# Protein inventory of mouse testis by gel-fractionation mass spectrometry with spectral counting (1 to 241 of 4355)

Whole testis from healthy Swiss-Webster mice was lysed, separated by SDS-PAGE, digested in-gel with trypsin and analysed by LC-MS/MS. This belongs to a survey of protein expression across nine mouse tissues, run alongside a separate phosphopeptide-enriched analysis. Proteins are ranked by spectral counts, which scale with both abundance and protein size.

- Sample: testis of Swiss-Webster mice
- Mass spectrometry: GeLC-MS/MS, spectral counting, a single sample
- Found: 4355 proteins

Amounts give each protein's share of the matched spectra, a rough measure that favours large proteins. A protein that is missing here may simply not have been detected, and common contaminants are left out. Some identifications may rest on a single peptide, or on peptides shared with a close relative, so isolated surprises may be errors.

| Gene | Description | Amount (ppm) |
| --- | --- | --- |
| Dync1h1 | Cytoplasmic dynein 1 heavy chain 1 | 8400 |
| Ahnak | AHNAK nucleoprotein isoform 1 | 5000 |
| Akap12 | A-kinase anchor protein 12 | 4600 |
| Hsp90ab1 | Heat shock protein HSP 90-beta | 4500 |
| Tuba1a | Tubulin alpha-1A chain | 4400 |
| Cltc | Clathrin heavy chain 1 | 4300 |
| Myh11 | Myosin-11 | 4300 |
| Hsp90b1 | Endoplasmin | 4200 |
| Dync2h1 | Cytoplasmic dynein 2 heavy chain 1 | 3800 |
| Hspa2 | Heat shock-related 70 kDa protein 2 | 3700 |
| Eef1a1 | Elongation factor 1-alpha 1 | 3600 |
| Hsp90aa1 | Heat shock protein HSP 90-alpha | 3600 |
| Fasn | Fatty acid synthase | 3400 |
| Flna | Filamin-A | 3300 |
| Hspa5 | Endoplasmic reticulum chaperone BiP | 3000 |
| Vcp | Transitional endoplasmic reticulum ATPase | 3000 |
| Gcn1l1 | GCN1 general control of amino-acid synthesis 1-like 1 | 3000 |
| Tln1 | Talin-1 | 2900 |
| Ubr4 | E3 ubiquitin-protein ligase UBR4 | 2900 |
| Macf1 | Microtubule-actin cross-linking factor 1 | 2900 |
| Tubb2b | Tubulin beta-2B chain | 2800 |
| Vps13a | Intermembrane lipid transfer protein VPS13A | 2800 |
| Dnahc8 | Dynein heavy chain 8, axonemal | 2700 |
| Eef2 | Elongation factor 2 | 2600 |
| Ldhc | L-lactate dehydrogenase C chain | 2500 |
| LOC100043974 | Nuclear autoantigenic sperm protein | 2500 |
| Mdn1 | Midasin homolog | 2500 |
| Spna2 | Spectrin alpha chain, brain | 2500 |
| Hspa8 | Heat shock cognate 71 kDa protein | 2400 |
| Hspa4l | Heat shock 70 kDa protein 4L | 2400 |
| Eprs | Bifunctional aminoacyl-tRNA synthetase | 2400 |
| Cad | Multifunctional protein CAD | 2300 |
| Usp9x | Ubiquitin carboxyl-terminal hydrolase 9X | 2100 |
| Atr | Serine/threonine-protein kinase ATR | 2100 |
| Huwe1 | E3 ubiquitin-protein ligase HUWE1 | 2100 |
| Actb | Actin, cytoplasmic 1 | 2000 |
| Acaca | Acetyl-CoA carboxylase 1 | 2000 |
| Cand1 | Cullin-associated NEDD8-dissociated protein 1 | 1900 |
| Dnahc7b | dynein, axonemal, heavy chain 7B | 1900 |
| Ugcgl1 | UDP-glucose:glycoprotein glucosyltransferase 1 | 1900 |
| Calr | Calreticulin | 1900 |
| Edc4 | Enhancer of mRNA-decapping protein 4 | 1900 |
| Ipo5 | Importin-5 | 1900 |
| Tdrd6 | Tudor domain-containing protein 6 | 1900 |
| Hyou1 | Hypoxia up-regulated protein 1 | 1800 |
| Cct2 | T-complex protein 1 subunit beta | 1800 |
| Copa | Coatomer subunit alpha | 1700 |
| Tpp2 | Tripeptidyl-peptidase 2 | 1700 |
| Uba1 | Ubiquitin-like modifier-activating enzyme 1 | 1700 |
| Spnb2 | Spectrin beta chain, brain 1 | 1700 |
| Btaf1 | TBP-associated factor 170 | 1700 |
| Plec1 | Plectin-1 | 1700 |
| Hbb-b2 | Hemoglobin subunit beta-2 | 1700 |
| Hspa4 | Heat shock 70 kDa protein 4 | 1700 |
| Gbf1 | Golgi-specific brefeldin A-resistance guanine nucleotide exchange factor 1 | 1700 |
| Dnahc17 | Dynein heavy chain 17, axonemal | 1700 |
| Syne2 | Nesprin-2 | 1600 |
| Atp5b | ATP synthase subunit beta, mitochondrial | 1600 |
| Golgb1 | golgi autoantigen, golgin subfamily b, macrogolgin 1 | 1600 |
| Trim28 | Transcription intermediary factor 1-beta | 1600 |
| Golga4 | Golgin subfamily A member 4 | 1600 |
| Crybg3 | Beta/gamma crystallin domain-containing protein 3 | 1600 |
| Rpn2 | Dolichyl-diphosphooligosaccharide--protein glycosyltransferase subunit 2 | 1600 |
| Dnahc3 | similar to axonemal heavy chain dynein type 3 | 1600 |
| Hba-a2 | Putative uncharacterized protein | 1500 |
| Eif3a | Eukaryotic translation initiation factor 3 subunit A | 1500 |
| Fkbp4 | Peptidyl-prolyl cis-trans isomerase FKBP4 | 1500 |
| C3 | Complement C3 | 1500 |
| Iqgap1 | Ras GTPase-activating-like protein IQGAP1 | 1500 |
| Ddb1 | DNA damage-binding protein 1 | 1500 |
| Atp5a1 | ATP synthase subunit alpha, mitochondrial | 1500 |
| Pdia3 | Protein disulfide-isomerase A3 | 1500 |
| Serpina3k | Serine protease inhibitor A3K | 1500 |
| Vcl | Vinculin | 1500 |
| Hbb-b1 | Hemoglobin subunit beta-1 | 1400 |
| Lrp1 | Prolow-density lipoprotein receptor-related protein 1 | 1400 |
| Htt | Huntingtin | 1400 |
| Mtap1b | Microtubule-associated protein 1B | 1400 |
| Myh9 | Myosin-9 | 1300 |
| Pkm2 | Pyruvate kinase isozymes M1/M2 | 1300 |
| Clgn | Calmegin | 1300 |
| Snrnp200 | U5 small nuclear ribonucleoprotein 200 kDa helicase | 1300 |
| Birc6 | Dual E2 ubiquitin-conjugating enzyme/E3 ubiquitin-protein ligase BIRC6 | 1300 |
| Usp47 | Ubiquitin carboxyl-terminal hydrolase 47 | 1300 |
| Ubr5 | E3 ubiquitin-protein ligase UBR5 | 1300 |
| Uba52 | Ubiquitin-ribosomal protein eL40 fusion protein | 1300 |
| Gm3200 | similar to Glyceraldehyde-3-phosphate dehydrogenase | 1300 |
| Vps13c | Intermembrane lipid transfer protein VPS13C | 1300 |
| Ift172 | Intraflagellar transport protein 172 homolog | 1200 |
| Prpf8 | Pre-mRNA-processing-splicing factor 8 | 1200 |
| Psmd2 | 26S proteasome non-ATPase regulatory subunit 2 | 1200 |
| Acly | ATP-citrate synthase | 1200 |
| Gstm2 | Glutathione S-transferase Mu 2 | 1200 |
| Acta1 | Actin, alpha skeletal muscle | 1200 |
| Hspd1 | 60 kDa heat shock protein, mitochondrial | 1200 |
| AI314180 | Proteasome-associated protein ECM29 homolog | 1200 |
| Usp24 | Ubiquitin carboxyl-terminal hydrolase 24 | 1200 |
| Sdha | Succinate dehydrogenase [ubiquinone] flavoprotein subunit, mitochondrial | 1200 |
| Lrba | Lipopolysaccharide-responsive and beige-like anchor protein | 1200 |
| Ganab | Neutral alpha-glucosidase AB | 1200 |
| Dnahc1 | Putative uncharacterized protein | 1200 |
| Upf1 | Regulator of nonsense transcripts 1 | 1200 |
| Ckap5 | Cytoskeleton-associated protein 5 | 1100 |
| Eif4g3 | Eukaryotic translation initiation factor 4 gamma 3 | 1100 |
| Wdr62 | WD repeat-containing protein 62 | 1100 |
| Pdia4 | Protein disulfide-isomerase A4 | 1100 |
| Kpnb1 | Importin subunit beta-1 | 1100 |
| Ap2b1 | AP-2 complex subunit beta | 1100 |
| Ift122 | Intraflagellar transport protein 122 homolog | 1100 |
| Serpina1c | Alpha-1-antitrypsin 1-3 | 1100 |
| Myh10 | Myosin-10 | 1100 |
| Cse1l | Exportin-2 | 1100 |
| Ttc21b | Tetratricopeptide repeat protein 21B | 1100 |
| Cnot1 | CCR4-NOT transcription complex subunit 1 | 1100 |
| Pask | PAS domain-containing serine/threonine-protein kinase | 1100 |
| Cul9 | Cullin-9 | 1100 |
| Aldh1a1 | Aldehyde dehydrogenase 1A1 | 1100 |
| Psmd1 | 26S proteasome non-ATPase regulatory subunit 1 | 1100 |
| Hspa9 | Stress-70 protein, mitochondrial | 1100 |
| Atp2a2 | Sarcoplasmic/endoplasmic reticulum calcium ATPase 2 | 1100 |
| Tubb4 | Tubulin beta-4 chain | 1100 |
| Chd4 | Chromodomain-helicase-DNA-binding protein 4 | 1100 |
| Xpo1 | Exportin-1 | 1000 |
| Stk31 | Serine/threonine-protein kinase 31 | 1000 |
| Rpn1 | Dolichyl-diphosphooligosaccharide--protein glycosyltransferase subunit 1 | 1000 |
| Slc2a3 | Solute carrier family 2, facilitated glucose transporter member 3 | 1000 |
| Cct6a | T-complex protein 1 subunit zeta | 1000 |
| Rtn4 | Reticulon-4 | 1000 |
| Cct8 | T-complex protein 1 subunit theta | 1000 |
| Lrpprc | Leucine-rich PPR motif-containing protein, mitochondrial | 1000 |
| Mtor | Serine/threonine-protein kinase mTOR | 990 |
| Mtap4 | Microtubule-associated protein 4 | 990 |
| Gmps | GMP synthase [glutamine-hydrolyzing] | 990 |
| Nme2 | Nucleoside diphosphate kinase B | 980 |
| Dnahc2 | dynein, axonemal, heavy chain 2 | 980 |
| Flnb | Filamin-B | 980 |
| Uba6 | Ubiquitin-like modifier-activating enzyme 6 | 980 |
| Me1 | NADP-dependent malic enzyme | 980 |
| Dnahc6 | axonemal dynein heavy chain | 980 |
| Copb2 | Coatomer subunit beta' | 980 |
| LOC100043998 | similar to nuclear pore complex-associated intranuclear coiled-coil protein TPR | 970 |
| Ddx4 | ATP-dependent RNA helicase DDX4 | 970 |
| Dars | Aspartyl-tRNA synthetase, cytoplasmic | 970 |
| Ldhb | L-lactate dehydrogenase B chain | 970 |
| Piwil1 | Piwi-like protein 1 | 960 |
| Txnrd3 | Thioredoxin reductase 3 | 960 |
| Sucla2 | Succinate--CoA ligase [ADP-forming] subunit beta, mitochondrial | 960 |
| Cct3 | T-complex protein 1 subunit gamma | 950 |
| Usp5 | Ubiquitin carboxyl-terminal hydrolase 5 | 950 |
| Itpr1 | Inositol 1,4,5-trisphosphate-gated calcium channel ITPR1 | 950 |
| Sbno1 | Protein strawberry notch homolog 1 | 940 |
| Usp34 | Ubiquitin carboxyl-terminal hydrolase 34 | 940 |
| Psme4 | Proteasome activator complex subunit 4 | 940 |
| Ift140 | Intraflagellar transport protein 140 homolog | 940 |
| Cct7 | T-complex protein 1 subunit eta | 940 |
| Hnrnpk | Heterogeneous nuclear ribonucleoprotein K | 930 |
| Mug1 | Murinoglobulin-1 | 930 |
| Lars | Leucyl-tRNA synthetase, cytoplasmic | 920 |
| Ywhaz | 14-3-3 protein zeta/delta | 920 |
| Ssh2 | Protein phosphatase Slingshot homolog 2 | 920 |
| LOC100044223 | Alpha-enolase | 910 |
| Hadha | Trifunctional enzyme subunit alpha, mitochondrial | 900 |
| Vars | Valyl-tRNA synthetase | 900 |
| Dctn1 | Dynactin subunit 1 | 900 |
| Aco2 | Aconitate hydratase, mitochondrial | 890 |
| Cap1 | Adenylyl cyclase-associated protein 1 | 890 |
| Pebp1 | Phosphatidylethanolamine-binding protein 1 | 890 |
| Golga3 | Golgin subfamily A member 3 | 880 |
| Usp7 | Ubiquitin carboxyl-terminal hydrolase 7 | 880 |
| Cct5 | T-complex protein 1 subunit epsilon | 870 |
| Pcm1 | Pericentriolar material 1 protein | 870 |
| Aldh2 | Aldehyde dehydrogenase, mitochondrial | 870 |
| Tcp1 | T-complex protein 1 subunit alpha | 870 |
| Prdx1 | Peroxiredoxin-1 | 860 |
| Ppia | Peptidyl-prolyl cis-trans isomerase A | 860 |
| Ywhae | 14-3-3 protein epsilon | 860 |
| Eif5b | Eukaryotic translation initiation factor 5B | 850 |
| Supt5h | Transcription elongation factor SPT5 | 850 |
| Dak | Bifunctional ATP-dependent dihydroxyacetone kinase/FAD-AMP lyase (cyclizing) | 850 |
| Trip12 | E3 ubiquitin-protein ligase TRIP12 | 850 |
| Cct4 | T-complex protein 1 subunit delta | 850 |
| Mrc1 | Macrophage mannose receptor 1 | 840 |
| Aldoa | Fructose-bisphosphate aldolase A | 840 |
| Cyp17a1 | Steroid 17-alpha-hydroxylase/17,20 lyase | 840 |
| Cpt2 | Carnitine O-palmitoyltransferase 2, mitochondrial | 830 |
| 1700012A16Rik | Uncharacterized protein C1orf14 homolog | 830 |
| Stip1 | Stress-induced-phosphoprotein 1 | 830 |
| Ace | Angiotensin-converting enzyme | 830 |
| Hsd17b4 | Peroxisomal multifunctional enzyme type 2 | 820 |
| Plaa | Phospholipase A-2-activating protein | 820 |
| Eea1 | Early endosome antigen 1 | 810 |
| Dnahc12 | Dynein heavy chain 12, axonemal | 810 |
| Eif4g1 | Eukaryotic translation initiation factor 4 gamma 1 | 810 |
| Slc25a4 | ADP/ATP translocase 1 | 810 |
| Pdha2 | Pyruvate dehydrogenase E1 component subunit alpha, testis-specific form, mitochondrial | 800 |
| Pcx | Putative uncharacterized protein | 800 |
| Copb1 | Coatomer subunit beta | 800 |
| Epb4.1l2 | 4.1G protein | 790 |
| P4hb | Protein disulfide-isomerase | 790 |
| Dnpep | Aspartyl aminopeptidase | 790 |
| Idh1 | Isocitrate dehydrogenase [NADP] cytoplasmic | 780 |
| Xpnpep1 | Xaa-Pro aminopeptidase 1 | 780 |
| Cp | Ceruloplasmin | 780 |
| Eif5a | Eukaryotic translation initiation factor 5A-1 | 780 |
| Acsbg1 | Long-chain-fatty-acid--CoA ligase ACSBG1 | 780 |
| Hmgcs2 | Hydroxymethylglutaryl-CoA synthase, mitochondrial | 780 |
| Gdi2 | Rab GDP dissociation inhibitor beta | 780 |
| Wdr35 | WD repeat-containing protein 35 | 780 |
| Hadhb | Trifunctional enzyme subunit beta, mitochondrial | 770 |
| Hectd1 | E3 ubiquitin-protein ligase HECTD1 | 770 |
| Ncl | Nucleolin | 750 |
| Ranbp2 | E3 SUMO-protein ligase RanBP2 | 740 |
| Ccdc40 | Coiled-coil domain-containing protein 40 | 740 |
| Cyp11a1 | Cholesterol side-chain cleavage enzyme, mitochondrial | 740 |
| Kif13b | kinesin family member 13B | 740 |
| Numa1 | Nuclear mitotic apparatus protein 1 | 740 |
| Uba2 | SUMO-activating enzyme subunit 2 | 740 |
| Gart | Trifunctional purine biosynthetic protein adenosine-3 | 730 |
| Pzp | Pregnancy zone protein | 730 |
| Tln2 | Talin-2 | 730 |
| Aars | Alanyl-tRNA synthetase, cytoplasmic | 730 |
| Nomo1 | BOS complex subunit NOMO1 | 720 |
| Heatr5b | HEAT repeat-containing protein 5B | 720 |
| Eif4a1 | Eukaryotic initiation factor 4A-I | 720 |
| Scrib | Protein scribble homolog | 720 |
| Prep | Prolyl endopeptidase | 720 |
| Ogdh | 2-oxoglutarate dehydrogenase complex component E1 | 720 |
| Mars | Methionyl-tRNA synthetase, cytoplasmic | 710 |
| Herc2 | E3 ubiquitin-protein ligase HERC2 | 710 |
| Akr1b3 | Aldose reductase | 710 |
| Wnk1 | Serine/threonine-protein kinase WNK1 | 710 |
| Canx | Calnexin | 710 |
| Nnt | NAD(P) transhydrogenase, mitochondrial | 710 |
| 2610301G19Rik | Protein KIAA1967 homolog | 710 |
| Ptpn23 | Tyrosine-protein phosphatase non-receptor type 23 | 710 |
| Dst | Dystonin | 710 |
| Sec31a | Protein transport protein Sec31A | 700 |
| Dpp3 | Dipeptidyl peptidase 3 | 700 |
| Pfas | Phosphoribosylformylglycinamidine synthase | 700 |
| Mia3 | Transport and Golgi organization protein 1 homolog | 700 |
| Pygb | Glycogen phosphorylase, brain form | 700 |

Germ-cell proteins rank high, including the testis-specific lactate dehydrogenase Ldhc, the chaperones Hspa2 and Hspa4l, Tdrd6, and the axonemal dyneins Dnahc8 and Dnahc7b of the sperm flagellum. Very large proteins such as Dync1h1, Ahnak, Ubr4 and Macf1 sit near the top partly because spectral counting favours long proteins.